Sdhaf4, Succinate dehydrogenase assembly factor 4, mitochondrial in Mus musculus

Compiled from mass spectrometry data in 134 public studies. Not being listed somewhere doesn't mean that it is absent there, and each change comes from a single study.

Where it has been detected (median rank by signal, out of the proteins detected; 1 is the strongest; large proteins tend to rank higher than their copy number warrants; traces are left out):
• E0771 cells; rank 1200 of 6000 (1 study)
• kidney tubules; rank 1500 of 6100 (2 studies)
• hepatocytes; rank 1400 of 5300 (2 studies, 370 to 2500)
• pluripotent stem cells; rank 1800 of 7000 (1 study)
• BV-2 cells; rank 1800 of 6200 (3 studies, 1600 to 2200)
• astrocytes; rank 1800 of 6200 (1 study)
• neural progenitor cells; rank 1900 of 6300 (1 study)
• pancreatic cancer cells; rank 2300 of 7100 (1 study)
• cortex; rank 2200 of 6700 (1 study)
• NIH-3T3 cells; rank 2600 of 6800 (1 study)
• cerebral cortex; rank 2700 of 7100 (4 studies, 1800 to 5900)
• heart; rank 2200 of 4500 (11 studies, middle half 1500 to 2300)
• brown adipose tissue; rank 2600 of 6000 (3 studies, 1700 to 3300)
• cerebellum; rank 2600 of 6000 (5 studies, 190 to 4600)
• heart left ventricle; rank 2200 of 4200 (1 study)
• cardiomyocytes; rank 2700 of 5800 (2 studies, 1800 to 3600)
• BMA3.1A7 cells; rank 2700 of 5500 (1 study)
• epididymal white adipose tissue; rank 2900 of 6100 (2 studies, 2700 to 3000)
• colon epithelium (Mus musculus with Citrobacter rodentium); rank 2900 of 6300 (1 study)
• right ventricle; rank 2600 of 5000 (2 studies, 2500 to 2700)
• immortalized bone marrow-derived macrophages; rank 3000 of 6300 (1 study)
• round spermatids; rank 3000 of 6100 (2 studies, 2100 to 3900)
• neural stem cells; rank 2200 of 3400 (1 study)
• diaphragm; rank 3000 of 6100 (1 study)
• left atrium; rank 2900 of 5500 (1 study)
• pancreatic epithelial cells; rank 2900 of 5400 (1 study)
• striatum; rank 3100 of 6100 (2 studies, 2300 to 3800)
• cortico-hippocampal neurons; rank 2500 of 4000 (1 study)
• embryonic stem cells; rank 3200 of 6400 (7 studies, 1200 to 5300)
• left ventricle; rank 2800 of 4900 (3 studies, 2500 to 2900)
• liver; rank 3100 of 6000 (29 studies, middle half 2200 to 3800)
• hepatoma cells; rank 3700 of 8600 (1 study)
• gonadal white adipocytes; rank 3500 of 7600 (1 study)
• mast cells; rank 3300 of 6600 (1 study)
• brain; rank 3600 of 7900 (4 studies, 3000 to 5100)
• right atrium; rank 3000 of 5500 (1 study)
• spleen; rank 3800 of 8400 (2 studies, 3500 to 4000)
• quadriceps muscle; rank 2600 of 4000 (1 study)
• soleus muscle; rank 2900 of 4800 (3 studies, 450 to 3200)
• cortical neurons; rank 3300 of 6000 (3 studies, 3100 to 4700)
• kidney; rank 3400 of 6400 (8 studies, middle half 1900 to 4600)
• microglia; rank 3900 of 8000 (2 studies, 3500 to 4400)
• small intestine; rank 3200 of 5200 (1 study)
• testis; rank 4200 of 8500 (2 studies, 3000 to 5400)
• gonadal adipose tissue; rank 3700 of 6400 (1 study)
• colon epithelial cells; rank 3900 of 6800 (1 study)
• spinal cord neural stem cells; rank 3500 of 5400 (1 study)
• bone marrow-derived macrophages; rank 3800 of 6500 (3 studies, 2000 to 5400)
• CD8+ T cells; rank 4300 of 7900 (1 study)
• liver sinusoidal endothelial cells; rank 3900 of 6500 (1 study)
• subcutaneous white adipose tissue; rank 4100 of 7100 (2 studies, 3900 to 4200)
• ovary; rank 4400 of 7900 (1 study)
• hypothalamus; rank 4200 of 7100 (2 studies, 3900 to 4500)
• spinal cord stem cell cultures; rank 4500 of 7700 (1 study)
• MIN6 cells; rank 4900 of 8300 (1 study)
• lung fibroblasts; rank 4500 of 7100 (1 study)
• neuroblastoma tumor; rank 4900 of 8200 (2 studies, 3100 to 6600)
• large intestine; rank 4700 of 7300 (1 study)
• MutuDC cells; rank 4400 of 6400 (1 study)
• Hepa 1-6 cells; rank 4900 of 7800 (1 study)
• thalamus; rank 5300 of 8800 (1 study)
• fibroblasts; rank 5100 of 7900 (1 study)
• embryonic fibroblasts; rank 4800 of 6900 (3 studies, 4200 to 5100)
• podocytes; rank 4900 of 7400 (1 study)
• blood progenitor cells; rank 5300 of 8300 (1 study)
• T cells; rank 5200 of 7400 (1 study)
• kidney glomerulus; rank 6000 of 8800 (1 study)

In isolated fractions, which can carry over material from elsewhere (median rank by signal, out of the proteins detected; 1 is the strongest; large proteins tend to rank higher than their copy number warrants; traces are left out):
• heart, mitochondria; rank 480 of 1700 (1 study)
• brain microvessels, microvascular fragments; rank 1900 of 9100 (1 study)
• small intestinal epithelial cells, membranes; rank 1900 of 6400 (1 study)

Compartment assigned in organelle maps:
• mitochondrion; E14TG2a cells

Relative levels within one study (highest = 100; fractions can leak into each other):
• BV-2 cells 100, microglia 15
• heart 100, kidney 56, liver 48, brain 36, down to subcutaneous white adipose tissue 17

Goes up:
• primary B cells from mouse lymph nodes; activated vs naive: 2× (n=3)
• B cells purified from lymph nodes of adult C57BL/6 mice; anti-CD40 + IL-4 (40 h) vs naive: 3.1× (n=3)
• B cells purified from lymph nodes of adult C57BL/6 mice; anti-IgM (40 h) vs naive: 2.9× (n=3)
• brain of C57BL/6J mice; 4 weeks vs 1 week of age: 2.9× (n=9)
• intestinal epithelial cells isolated from the colon of mice; wild-type Citrobacter rodentium infection vs uninfected: 1.4× (n=2)
• liver of mice; liver-specific Lonp1 knockout vs wild type: 4.4× (n=3)
• liver of male C57BL/6J mice; cold (5 °C) vs thermoneutral (30 °C), 3 weeks: 1.6× (n=8)
• cultured primary mouse mast cells; IL-4 vs untreated: 1.7× (n=4)
• cultured primary mouse mast cells; IgE and IL-4 vs untreated: 1.8× (n=4)
• sorted male germ cells from mouse testis; early pachytene vs zygotene spermatocytes: 1.7× (n=3)
• subcutaneous white adipose tissue of male C57BL/6J mice; cold (5 °C) vs thermoneutral (30 °C), 3 weeks: 1.9× (n=5)

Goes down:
• membrane fraction of bone marrow cells from INR leukemic mice co-cultured with bone marrow endothelial cells; Compound 27 Elovl1 inhibitor (7 days) vs vehicle: 2× (n=3)
• mouse embryonic stem cells (E14TG2a) differentiated towards epiblast-like cells; 48 h of epiblast-like cell induction vs untreated: 2.1× (n=4)
• medium conditioned for 24 h by gonadal white adipose tissue adipocytes from high-fat-diet-fed mice; medium from Atg7 knockout adipocytes vs medium from wild type adipocytes, both on high-fat diet: 1.8× (n=4)
• Percoll-purified mitochondria from hearts of mice; Tfam knockout vs control: 1.5× (n=2)
• kidney of adult male C57BL/6 mice; sepsis-associated acute kidney injury vs sepsis without kidney injury, both 24 h after LPS: 1.6× (n=6)
• kidney of male mice; ischemia-reperfusion injury vs sham, both on control diet: 1.6× (n=3)
• kidney of male mice; ischemia-reperfusion injury vs sham, both on methionine-deprived diet: 2.1× (n=3)
• liver of adult male B6129SF1/J mice; Western diet with sugar water vs low-fat control diet: 3× (n=10)
• primary hepatocytes isolated from liver of adult male C57BL/6NTac mice and 2D-cultured vs liver of adult male C57BL/6NTac mice; 24 h 2D culture of primary hepatocytes vs whole liver: 4.5× (n=8)
• sorted male germ cells from mouse testis; round spermatids vs late diplotene spermatocytes: 2× (n=3)

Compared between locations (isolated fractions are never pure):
• extracellular vesicles from mouse 4T1 breast cancer cells; MoVes vs small EVs: quantified only in MoVes (n=3)
• extracellular vesicles from mouse 4T1 breast cancer cells; MoVes vs large EVs: quantified only in MoVes (n=3)
• Mus musculus nuclear extract; kidney vs liver, ZT7: 1.9× higher (n=3)
• Mus musculus; Lgr5-high cells vs Lgr5-low cells: 3.4× higher (n=12)
• Mus musculus nuclear extract; lung vs liver, ZT10: quantified only in Liver ZT10 (n=3)

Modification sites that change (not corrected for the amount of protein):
• S56 phosphorylation (Q8BTE0): mouse 3T3-L1 adipocytes differentiated in culture; TNF vs untreated, both insulin-stimulated: 1.7× lower (n=4)